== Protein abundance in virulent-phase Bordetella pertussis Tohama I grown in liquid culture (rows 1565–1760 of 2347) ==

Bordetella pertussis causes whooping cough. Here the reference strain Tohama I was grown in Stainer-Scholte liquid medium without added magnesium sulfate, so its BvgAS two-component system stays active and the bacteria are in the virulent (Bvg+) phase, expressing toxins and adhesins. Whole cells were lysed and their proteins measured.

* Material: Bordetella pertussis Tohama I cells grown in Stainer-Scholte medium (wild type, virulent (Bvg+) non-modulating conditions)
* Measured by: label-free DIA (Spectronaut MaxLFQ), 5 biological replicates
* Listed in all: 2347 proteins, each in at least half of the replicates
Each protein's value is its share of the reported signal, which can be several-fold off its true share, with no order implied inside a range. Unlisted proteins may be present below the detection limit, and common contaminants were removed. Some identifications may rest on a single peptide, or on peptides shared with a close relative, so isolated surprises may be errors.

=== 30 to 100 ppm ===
Gene	Description
anmK	Anhydro-N-acetylmuramic acid kinase
astE	Succinylglutamate desuccinylase
bcr4	Tetratricopeptide repeat protein
bioA	Adenosylmethionine-8-amino-7-oxononanoate aminotransferase
bllY	Hemolysin
BP0020	Peptidoglycan binding protein
BP0037	YgjP-like metallopeptidase domain-containing protein
BP0069	Exported protein
BP0128	Probable periplasmic solute-binding protein
BP0141	Probable iron-sulfur binding oxidase
BP0219	Probable short-chain dehydrogenase
BP0251	LysR family transcriptional regulator
BP0258	HTH-type transcriptional regulator
BP0299	MarR-family transcriptional regulator
BP0300	Esterase
BP0304	Branched-chain amino acid transporter, ATP-binding protein
BP0305	High-affinity branched-chain amino acid transporter, ATP-binding protein
BP0342	Uncharacterized protein
BP0381	TetR-family transcriptional regulator
BP0411	Beta-lactamase hydrolase-like protein phosphatase-like domain-containing protein
BP0437	LysR-family transcriptional regulator
BP0442	Metallo-beta-lactamase family protein
BP0470	SET domain-containing protein-lysine N-methyltransferase
BP0488	Transcriptional regulator
BP0521	UPF0339 protein BP0521
BP0523	Probable haloacid dehalogenase
BP0541	Probable transcriptional regulator
BP0613	Probable transcriptional regulator
BP0630	Probable transcriptional regulator
BP0650	LysR-family transcriptional regulator
BP0706	Membrane protein
BP0710	Endonuclease/exonuclease/phosphatase family protein
BP0752	LysR-family transcriptional regulator
BP0781	Probable ABC transporter, ATP-binding component
BP0823	Transcriptional regulator
BP0825	Uncharacterized protein
BP0855	Membrane protein
BP0901	Oxidoreductase
BP1063	FAD-binding protein
BP1074	L-ornithine N(alpha)-acyltransferase
BP1088	UPF0761 membrane protein BP1088
BP1106	Exported protein
BP1145	Probable ATP-dependent helicase
BP1156	Conserved hypotheticals protein
BP1162	Probable LysR-family transcriptional regulator
BP1180	LysR-family transcriptional regulator
BP1213	Membrane protein
BP1216	Membrane protein
BP1223	Membrane protein
BP1256	Carboxymethylenebutenolidase
BP1301	Glutathione peroxidase
BP1311	Membrane protein
BP1363	Amino-acid ABC transporter, permease protein
BP1444	UPF0125 protein BP1444
BP1469	DUF3306 domain-containing protein
BP1489	Membrane protein
BP1600	Quercetin 2,3-dioxygenase
BP1645	Probable short-chain dehydrogenase
BP1662	DNA-binding protein
BP1712	IMPACT family member yigZ
BP1842	Probable class-V aminotransferase
BP1920	Exported protein
BP1951	ATP-binding component of ABC transporter
BP1983	Extracellular solute-binding protein
BP2023	Nucleotide pyrophosphohydrolase
BP2024	ABM domain-containing protein
BP2049	Sulfate transporter
BP2061	GntR-family transcriptional regulator
BP2063	Enoyl-CoA hydratase
BP2143	Sulfate transporter
BP2145	ArsR-family transcriptional regulator
BP2150	DUF1428 family protein
BP2153	Exported protein
BP2170	Probable cytochrome C oxidase subunit
BP2173	Ferredoxin
BP2180	AI-2E family transporter
BP2231	Exported protein
BP2269	Xanthine/uracil family permease
BP2303	Aldehyde dehydrogenase
BP2306	Sodium:alanine symporter
BP2317	Ribonuclease G
BP2320	Inner membrane efflux protein
BP2329	Transferase
BP2331	Transferase
BP2334	ATP-dependent helicase
BP2346	Inner membrane permease polyamine transport protein
BP2350	Globin-like protein
BP2391	Aminopeptidase
BP2425	Exported protein
BP2521	Dehydrogenase
BP2547	Two-component response regulatory protein
BP2569	Lipoprotein
BP2618	Transcriptional regulator
BP2621	TetR-family transcriptional regulator
BP2660	6-carboxy-5,6,7,8-tetrahydropterin synthase
BP2723	MerR-family transcriptional regulator
BP2725	N-formylglutamate deformylase
BP2755	Exported protein
BP2757	Cold shock-like protein CspA
BP2767	UPF0434 protein BP2767
BP2774	Aldolase
BP2801	Transcriptional regulator
BP2825	GntR-family transcriptional regulatory protein
BP2855	Membrane transport protein
BP2867	ABC transport proteins, ATP-binding component
BP2882	LysR-family transcriptional regulator
BP2972	VOC domain-containing protein
BP2981	AsnC-family transcriptional regulator
BP3010	Oxidoreductase
BP3050	Membrane protein
BP3062	Integral membrane transport protein
BP3072	Acyltransferase
BP3088	Exported protein
BP3108	(S)-ureidoglycine aminohydrolase cupin domain-containing protein
BP3137	histidine kinase
BP3144	Glycosyltransferase
BP3147	Glycosyltranferase
BP3151	Probable glycosyltransferase
BP3157	Omega-amino acid--pyruvate aminotransferase
BP3219	Exported protein
BP3223	histidine kinase
BP3237	Binding-protein-dependent transport protein (Periplasmic)
BP3242	branched-chain-amino-acid transaminase
BP3247	Transcriptional regulator
BP3252	Monooxygenase component
BP3269	Monooxygenase
BP3305	Enoyl-CoA hydratase/isomerase
BP3307	TetR-family trasncriptional regulator
BP3325	Putative pterin-4-alpha-carbinolamine dehydratase
BP3339	ABC transport ATP-binding subunit
BP3388	Phage-related putative membrane protein
BP3411	Xaa-Pro aminopeptidase
BP3434	Exported protein
BP3446	LysR family transcriptional regulator
BP3448	DUF2946 family protein
BP3472	16S rRNA (Guanine(966)-N(2))-methyltransferase RsmD
BP3482	Transcriptional regulator
BP3523	Membrane protein
BP3535	histidine kinase
BP3567	Biotin transporter
BP3596	Periplasmic binding protein
BP3658	Deoxyguanosinetriphosphate triphosphohydrolase-like protein
BP3673	LysR-family transcriptional regulator
BP3690	Sulfur carrier protein ThiS
BP3691	Proline iminopeptidase
BP3724	NrtR DNA-binding winged helix domain-containing protein
BP3738	SURF1-like protein
BP3755	Outer membrane protein
BP3799	DUF1232 domain-containing protein
BP3800	Membrane protein
BP3808	Uncharacterized protein
BP3867	Exported protein
BP3869	Membrane protein. Also similar to BP3051, 42.886% identity (43.776% ungapped) in 492 aa overlap
cyaD	Protein CyaD
dnaQ	DNA polymerase III subunit epsilon
dnt	Dermonecrotic toxin
era	GTPase Era
fabZ	3-hydroxyacyl-[acyl-carrier-protein] dehydratase FabZ
glcE	Glycolate oxidase subunit
glcF	Glycolate oxidase iron-sulfur subunit
glnD	Bifunctional uridylyltransferase/uridylyl-removing enzyme
gph	Phosphoglycolate phosphatase
hemA	Glutamyl-tRNA reductase
hflX	GTPase HflX
hisI	Phosphoribosyl-AMP cyclohydrolase
kynU	Kynureninase
lpxK	Tetraacyldisaccharide 4'-kinase
maiA	Maleate isomerase
metN	Methionine import ATP-binding protein MetN
miaB	tRNA-2-methylthio-N(6)-dimethylallyladenosine synthase
mrdA	Peptidoglycan D,D-transpeptidase MrdA
murB	UDP-N-acetylenolpyruvoylglucosamine reductase
nadC	Probable nicotinate-nucleotide pyrophosphorylase [carboxylating]
nadD	Probable nicotinate-nucleotide adenylyltransferase
nodI	ABC, transporter, ATP-binding protein
nuoN	NADH-quinone oxidoreductase subunit N
ogt	Methylated-DNA--protein-cysteine methyltransferase
paaI	Phenylacetic acid degradation protein
phbC	Poly-beta-hydroxybutyrate polymerase
phg	Autotransporter
phoR	Phosphate regulon sensor protein PhoR
priA	Replication restart protein PriA
psiF	Phosphate starvation-inducible protein
ptlC	Type IV secretion system protein PtlC
ptlH	Type IV secretion system protein PtlH
ptxC	Pertussis toxin subunit 3
rlpA	Endolytic peptidoglycan transglycosylase RlpA
rluD	Pseudouridine synthase
rnhA	Ribonuclease H
rocD	Ornithine aminotransferase
sbp	Sulfate-binding protein
trpF	N-(5'-phosphoribosyl)anthranilate isomerase
ureC	Urease subunit alpha
vgb	Virginiamycin B lyase
waaF	Heptosyltransferase II
xseB	Exodeoxyribonuclease 7 small subunit